== Casein kinase II subunit beta (CKB2), Candida albicans ==

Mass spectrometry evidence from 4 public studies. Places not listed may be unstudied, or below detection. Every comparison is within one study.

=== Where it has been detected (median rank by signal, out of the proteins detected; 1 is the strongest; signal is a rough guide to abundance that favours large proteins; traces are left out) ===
  cultured cells [rank 2000 of 3900 (2 studies, 1800 to 2100)]
  bone marrow-derived macrophages (Mus musculus with Candida albicans) [rank 4400 of 9300 (1 study)]

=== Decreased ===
  Candida albicans SC5314 cells | Spider medium vs YNB minimal medium | 4.3× (n=4)